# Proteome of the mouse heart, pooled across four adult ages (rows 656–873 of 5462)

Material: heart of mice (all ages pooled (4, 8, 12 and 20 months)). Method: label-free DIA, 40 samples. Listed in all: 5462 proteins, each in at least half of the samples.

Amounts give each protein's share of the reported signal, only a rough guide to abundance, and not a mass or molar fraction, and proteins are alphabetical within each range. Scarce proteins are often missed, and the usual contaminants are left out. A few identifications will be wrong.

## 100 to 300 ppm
Abcb8 (Mitochondrial potassium channel ATP-binding subunit); Adhfe1 (Hydroxyacid-oxoacid transhydrogenase, mitochondrial); Col4a1 (Collagen alpha-1(IV) chain); Comt (Catechol O-methyltransferase); Cspg4 (Chondroitin sulfate proteoglycan 4); Cyb5a (Cytochrome b5); Gng5 (Guanine nucleotide-binding protein G(I)/G(S)/G(O) subunit gamma-5); Lap3 (Cytosol aminopeptidase); Me1 (NADP-dependent malic enzyme); Ndufaf3 (NADH dehydrogenase [ubiquinone] 1 alpha subcomplex assembly factor 3); Pacsin2 (Protein kinase C and casein kinase substrate in neurons protein 2); Paics (Bifunctional phosphoribosylaminoimidazole carboxylase/phosphoribosylaminoimidazole succinocarboxamide synthetase); Pgm5 (Phosphoglucomutase-like protein 5); Psma6 (Proteasome subunit alpha type-6); Psme1 (Proteasome activator complex subunit 1); Ptges2 (Prostaglandin E synthase 2); Rpl36 (Large ribosomal subunit protein eL36); Slc8a1 (Sodium/calcium exchanger 1); Ssbp1 (Single-stranded DNA-binding protein, mitochondrial); Taldo1 (Transaldolase); Tpt1 (Translationally-controlled tumor protein).

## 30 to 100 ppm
Ablim1 (Actin-binding LIM protein 1); Abracl (Costars family protein ABRACL); Acaa1a (3-ketoacyl-CoA thiolase A, peroxisomal); Acsf2 (Medium-chain acyl-CoA ligase ACSF2, mitochondrial); Actr3 (Actin-related protein 3); Adsl (Adenylosuccinate lyase); Afg3l2 (Mitochondrial inner membrane m-AAA protease component AFG3L2); Ak4 (Adenylate kinase 4, mitochondrial); Alad (Delta-aminolevulinic acid dehydratase); Aldh3a2 (Aldehyde dehydrogenase family 3 member A2); Apoh (Beta-2-glycoprotein 1); Arpc3 (Actin-related protein 2/3 complex subunit 3); Art3 (Ecto-ADP-ribosyltransferase 3); Asrgl1 (Isoaspartyl peptidase/L-asparaginase); Atic (Bifunctional purine biosynthesis protein ATIC); Atpsckmt (ATP synthase subunit C lysine N-methyltransferase); Banf1 (Barrier-to-autointegration factor).
Bcam (Basal cell adhesion molecule); Bgn (Biglycan); C3 (Complement C3); Calu (Calumenin); Cand2 (Cullin-associated NEDD8-dissociated protein 2); Cap2 (Adenylyl cyclase-associated protein 2); Capn2 (Calpain-2 catalytic subunit); Capns1 (Calpain small subunit 1); Cbr1 (Carbonyl reductase [NADPH] 1); Ccdc141 (Coiled-coil domain-containing protein 141); Cct3 (T-complex protein 1 subunit gamma); Cct7 (T-complex protein 1 subunit eta); Cct8 (T-complex protein 1 subunit theta); Chchd7 (Coiled-coil-helix-coiled-coil-helix domain-containing protein 7); Cisd2 (CDGSH iron-sulfur domain-containing protein 2); Cisd3 (CDGSH iron-sulfur domain-containing protein 3, mitochondrial); Cltc (Clathrin heavy chain 1).
Cmbl (Carboxymethylenebutenolidase homolog); Cmc2 (COX assembly mitochondrial protein 2 homolog); Cmpk1 (UMP-CMP kinase); Cmya5 (Cardiomyopathy-associated protein 5); Coq3 (Ubiquinone biosynthesis O-methyltransferase, mitochondrial); Ctbp1 (C-terminal-binding protein 1); Dcn (Decorin); Dctn2 (Dynactin subunit 2); Ddx31 (ATP-dependent DNA helicase DDX31); Ddx3x (ATP-dependent RNA helicase DDX3X); Dnaja2 (DnaJ homolog subfamily A member 2); Dnaja3 (DnaJ homolog subfamily A member 3, mitochondrial); Echdc3 (Enoyl-CoA hydratase domain-containing protein 3, mitochondrial); Eef1b (Elongation factor 1-beta); Ehd1 (EH domain-containing protein 1); Epsti1 (Epithelial-stromal interaction protein 1); Etfrf1 (Electron transfer flavoprotein regulatory factor 1).
Fam136a (Protein FAM136A); Fbp2 (Fructose-1,6-bisphosphatase isozyme 2); Fdx2 (Ferredoxin-2, mitochondrial); Fgb (Fibrinogen beta chain); Fhl1 (Four and a half LIM domains protein 1); Gbe1 (1,4-alpha-glucan-branching enzyme); Gc (Vitamin D-binding protein); Gfm1 (Elongation factor G, mitochondrial); Glrx3 (Glutaredoxin-3); Gm56451 (Predicted gene, 56451); Gmpr (GMP reductase 1); Gnb1 (Guanine nucleotide-binding protein G(I)/G(S)/G(T) subunit beta-1); Gng12 (Guanine nucleotide-binding protein G(I)/G(S)/G(O) subunit gamma-12); Gpd1 (Glycerol-3-phosphate dehydrogenase [NAD(+)], cytoplasmic); Gpd1l (Glycerol-3-phosphate dehydrogenase 1-like protein); Gstm5 (Glutathione S-transferase Mu 5); Gstm7 (Glutathione S-transferase Mu 7).
H1-5 (Histone H1.5); Hagh (Hydroxyacylglutathione hydrolase, mitochondrial); Hccs (Holocytochrome c-type synthase); Hdhd2 (Haloacid dehalogenase-like hydrolase domain-containing protein 2); Hectd1 (E3 ubiquitin-protein ligase HECTD1); Hhatl (Protein-cysteine N-palmitoyltransferase HHAT-like protein); Hnrnpa1 (Heterogeneous nuclear ribonucleoprotein A1); Hnrnpd (Heterogeneous nuclear ribonucleoprotein D0); Hnrnpu (Heterogeneous nuclear ribonucleoprotein U); Hopx (Homeodomain-only protein); Hsd17b4 (Peroxisomal multifunctional enzyme type 2); Hsp90aa1 (Heat shock protein HSP 90-alpha); Iars1 (Isoleucine--tRNA ligase, cytoplasmic); Iba57 (Iron-sulfur cluster assembly factor IBA57, mitochondrial); Ighm (Immunoglobulin heavy constant mu); Isca2 (Iron-sulfur cluster assembly 2 homolog, mitochondrial); Itga7 (Integrin alpha-7).
Klhl41 (Kelch-like protein 41); Kpnb1 (Importin subunit beta-1); Lamp2 (Lysosome-associated membrane glycoprotein 2); Lyrm4 (LYR motif-containing protein 4); Maoa (Amine oxidase [flavin-containing] A); Map1lc3a (Microtubule-associated protein 1 light chain 3 alpha); Map4 (Microtubule-associated protein 4); Mcee (Methylmalonyl-CoA epimerase, mitochondrial); Mdp1 (Magnesium-dependent phosphatase 1); Mgll (Monoglyceride lipase); Mgst1 (Microsomal glutathione S-transferase 1); Mlycd (Malonyl-CoA decarboxylase, mitochondrial); Mrrf (Ribosome-recycling factor, mitochondrial); Mtap (S-methyl-5'-thioadenosine phosphorylase); Mug1 (Murinoglobulin-1); Mylk3 (Myosin light chain kinase 3); Myot (Myotilin).
Ncl (Nucleolin); Nedd8 (Ubiquitin-like protein NEDD8); Nqo2 (Ribosyldihydronicotinamide dehydrogenase [quinone]); Nt5c3a (Cytosolic 5'-nucleotidase 3A); Nudt3 (Diphosphoinositol polyphosphate phosphohydrolase 1); Opa3 (Optic atrophy 3 protein homolog); Pacsin3 (Protein kinase C and casein kinase II substrate protein 3); Pdia6 (Protein disulfide-isomerase A6); Pfkl (ATP-dependent 6-phosphofructokinase, liver type); Pfn2 (Profilin-2); Pgd (6-phosphogluconate dehydrogenase, decarboxylating); Phpt1 (14 kDa phosphohistidine phosphatase); Pkp2 (Plakophilin-2); Pls3 (Plastin-3); Ppa1 (Inorganic pyrophosphatase); Ppib (Peptidyl-prolyl cis-trans isomerase B); Ppp2r5a (Serine/threonine-protein phosphatase 2A 56 kDa regulatory subunit alpha isoform).
Prkaca (cAMP-dependent protein kinase catalytic subunit alpha); Prps2 (Ribose-phosphate pyrophosphokinase 2); Psma3 (Proteasome subunit alpha type-3); Psma4 (Proteasome subunit alpha type-4); Psma5 (Proteasome subunit alpha type-5); Psmb6 (Proteasome subunit beta type-6); Psmc3 (26S proteasome regulatory subunit 6A); Rab1a (Ras-related protein Rab-1A); Rab2a (Ras-related protein Rab-2A); Rab7a (Ras-related protein Rab-7a); Ralb (Ras-related protein Ral-B); Recql5 (ATP-dependent DNA helicase Q5); Rnh1 (Ribonuclease inhibitor); Rpl11 (Large ribosomal subunit protein uL5); Rpl13 (Large ribosomal subunit protein eL13); Rpl14 (Large ribosomal subunit protein eL14); Rpl18 (Large ribosomal subunit protein eL18).
Rpl19 (Large ribosomal subunit protein eL19); Rpl27a (Large ribosomal subunit protein uL15); Rpl38 (Large ribosomal subunit protein eL38); Rpl5 (Large ribosomal subunit protein uL18); Rpl6 (Large ribosomal subunit protein eL6); Rpl7a (Large ribosomal subunit protein eL8); Rps10 (Small ribosomal subunit protein eS10); Rps12 (Small ribosomal subunit protein eS12); Rps13 (Small ribosomal subunit protein uS15); Rps15a (Small ribosomal subunit protein uS8); Rps19 (Small ribosomal subunit protein eS19); Rps26 (Small ribosomal subunit protein eS26); Rps3a (Small ribosomal subunit protein eS1); Rps6 (Small ribosomal subunit protein eS6); Rps9 (Small ribosomal subunit protein uS4); Rras2 (Ras-related protein R-Ras2); Rsu1 (Ras suppressor protein 1).
Rtn4 (Reticulon-4); S100a10 (Protein S100-A10); S100a13 (Protein S100-A13); Sgca (Alpha-sarcoglycan); Sgcb (Beta-sarcoglycan); Sgcg (Gamma-sarcoglycan); Sh3bgr (SH3 domain-binding glutamic acid-rich protein); Sirt5 (NAD-dependent protein deacylase sirtuin-5, mitochondrial); Slc2a4 (Solute carrier family 2, facilitated glucose transporter member 4); Slirp (SRA stem-loop-interacting RNA-binding protein, mitochondrial); Snrpe (Small nuclear ribonucleoprotein E); Snta1 (Alpha-1-syntrophin); Sptb (Spectrin beta chain, erythrocytic); St13 (Hsc70-interacting protein); Sumo2 (Small ubiquitin-related modifier 2); Suox (Sulfite oxidase, mitochondrial); Syncrip (Heterogeneous nuclear ribonucleoprotein Q).
Tcp1 (T-complex protein 1 subunit alpha); Timm10 (Mitochondrial import inner membrane translocase subunit Tim10); Timm44 (Mitochondrial import inner membrane translocase subunit TIM44); Timm8b (Mitochondrial import inner membrane translocase subunit Tim8 B); Tln1 (Talin-1); Tmem143 (Transmembrane protein 143); Tmem14c (Transmembrane protein 14C); Tmem182 (Transmembrane protein 182); Tmem65 (Transmembrane protein 65); Tom1 (Target of Myb1 membrane trafficking protein); Tomm40 (Mitochondrial import receptor subunit TOM40 homolog); Tomm6 (Mitochondrial import receptor subunit TOM6 homolog); Tst (Thiosulfate sulfurtransferase); Twf2 (Twinfilin-2); Txn2 (Thioredoxin, mitochondrial); Txnl1 (Thioredoxin-like protein 1); Txnrd2 (Thioredoxin reductase 2, mitochondrial).
Ube2d3 (Ubiquitin-conjugating enzyme E2 D3); Ube2m (NEDD8-conjugating enzyme Ubc12); Uchl3 (Ubiquitin carboxyl-terminal hydrolase isozyme L3); Vapa (Vesicle-associated membrane protein-associated protein A); Vps26a (Vacuolar protein sorting-associated protein 26A); Vps35 (Vacuolar protein sorting-associated protein 35); Xdh (Xanthine dehydrogenase/oxidase); Ybx1 (Y-box-binding protein 1); Ywhab (14-3-3 protein beta/alpha); Ywhah (14-3-3 protein eta).